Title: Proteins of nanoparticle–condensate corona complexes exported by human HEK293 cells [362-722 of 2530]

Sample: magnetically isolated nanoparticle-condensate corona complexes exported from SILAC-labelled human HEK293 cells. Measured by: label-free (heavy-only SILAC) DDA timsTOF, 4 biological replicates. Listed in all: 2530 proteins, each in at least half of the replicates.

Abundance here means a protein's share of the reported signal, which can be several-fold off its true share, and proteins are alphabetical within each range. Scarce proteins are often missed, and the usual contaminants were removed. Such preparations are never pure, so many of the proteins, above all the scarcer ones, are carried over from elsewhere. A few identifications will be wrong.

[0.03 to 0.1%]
ACAA2; ACADVL; ACAT1; ACTBL2; ADAMTS1; AGPS; AIFM1; AIMP2; ALDH18A1; ALDH7A1; ANKRD35; ANXA6; API5; ARL8B; ATP5F1D; ATP5MF; ATP5MG; ATP5PB; ATP5PO; ATXN2L; BASP1; CAPZA1; CAPZB; CBX3; CCDC47; CCT2; CCT3.
CCT4; CCT7; CD9; CDC42; CFL1; CKB; CLPTM1; CLTC; COPA; COX6C; CPSF1; CYC1; DBN1; DDX23; DEK; DHX15; DLAT; DLD; DLST; DNAJA1; DNAJB11; DYNC1H1; ECH1; EDC4; EEF1B2; EFTUD2; EIF5A/EIF5AL1/EIF5A2.
ELAVL1; EPB41L2; EPHX1; ERLIN2; ETFB; EZR; FLOT1; FXR1; FXR2; GLUD1/GLUD2; GNAI1; GNAS; GOT2; HADHB; HDGFL2; HLA-A; HLA-C; HM13; HMGB1; HMGCS1; HNRNPA1/HNRNPA1L3/HNRNPA1L2; HNRNPAB; HNRNPUL2; HSD17B10; HSD17B12; HSD17B4; HSPE1.
IDH3A; IPO5; IRS4; ITGB1; KIF23; KPNB1; LAMP1; LBR; LGALS3BP; LMAN2; LMNA; LTBP1; MARCKS; MARCKSL1; MDK; MIA3; MTDH; MTHFD1L; MYH10; MYL12A/MYL12B/MYL9; NDUFA13; NDUFB11; NDUFB4; NDUFB7; NDUFB8; NDUFS1; NOMO2/NOMO3/NOMO1.
NOP2; NPTN; NSDHL; NUFIP2; NUP210; NUP93; PDHB; PDIA4; PGAM1; PGAM5; PON2; POR; PRDX1; PRKAR1A; PRPF40A; PRRC2A; PTGES3; PUF60; RAB14; RAB18; RAB1B/RAB1C; RAC1/RAC3/RAC2; RALA; RANGAP1; RAP1B/RAP1BL; RBM14; RCC1.
RCC1L; RCC2; RCN1; RER1; RPL21; RPL9; RPS17; RSL1D1; SACM1L; SAMM50; SCAF4; SCARB2; SEC24C; SEC61B; SLC16A1; SLC25A13; SLC3A2; SRP68; SRPRB; SRRM2; SSBP1; SSRP1; STRBP; STT3B; SUPT16H; TIMM44; TMED10.
TMED9; TMEM205; TOMM20; TOP2A; TP53; TRIP11; UBAP2L; UQCRFS1/UQCRFS1P1; VPS45; YBX1; YWHAB; YWHAZ; ZC3HAV1; ZNF326.

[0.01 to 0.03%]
ABCF1; AGK; ALDH2; ANOS1; AP3S1; APMAP; ATP1B1; ATP6V0A1; AVEN; CALU; CBX5; CCN2; CCT6A; CD59; CGN; CISD2; CLPP; CLPTM1L; COX5B; COX6B1; CPSF2; CSE1L; CSNK2A1/CSNK2A3; CTNNA1.
CTPS1; CYP51A1; DAP3; DCTN1; DDX6; DNAJC7; DSP; ECHS1; EIF2S3/EIF2S3B; EIF3E; EIF3L; EIF3M; EIF4A3; EMC1; EMC2; EPB41L3; EPCAM; EPRS1; ERP44; ESYT1; FAM120A; FEN1; FIP1L1; FKBP4.
G3BP2; GNB1; GNB2; GNG12; GPD2; GPR50; GRWD1; GSTK1; H1-4; HAT1; HDLBP; HEXB; HK1; HYOU1; IDH3B; IGF2BP2; IGF2BP3; IGF2R; IQGAP1; JAGN1; JUP; KHDRBS3; KPNA6/KPNA5; LARS1.
LDHA; LETM1; LMNB2; LONP1; LSR; M6PR; MARS1; MCM3; MCM5; MRPL37; MRPS17; MRPS18B; MRPS31; MRPS9; MT-ATP8; MYBBP1A; MYO6; NACA; NDUFA5; NDUFAF2; NDUFS7; NDUFS8; NIPSNAP1; NIPSNAP2.
NME2; NOP16; NSF; NUP155; NXF1; OCLN; PELP1; PFKP; PGM3; PITRM1; PLS3; POLDIP2; PPP1R10; PRDX6; PREB; PRPF19; PRPF38B; PRRC2C; PRSS23; RAB21; RAB9A; RACGAP1; RANBP2; RBBP4.
RBM25; RHOG; RPL26; RPL34; RPS27L; RTN3; RUVBL2; SAR1B; SARS2; SCAMP2; SCD; SDHB; SEC11A; SEC61A1; SF3A1; SF3A3; SF3B6; SLC25A4; SLC2A1; SLC30A7; SMARCA5; SMARCC2; SMC4; SNRNP200.
SNRPA1; SNU13; SON; SPCS2; SPCS3; SPTAN1; SREK1; SRP9; SRSF5; SRSF6; SRSF9; ST13/ST13P4/ST13P5; SUB1; SUCLG1; SUMO2/SUMO4/SUMO3; TAGLN2; TARDBP; TBCB; TCOF1; TFAM; TM7SF2; TMED4; TMEM63B; TMT1A.
TMX3; TP53BP1; TSFM; TST; U2SURP; UCHL1; UQCRB; VAPB; VARS1; WDR33; YES1/SRC; YKT6; YTHDC1; ZC3H15; ZC3H18; ZMPSTE24; ZNF638.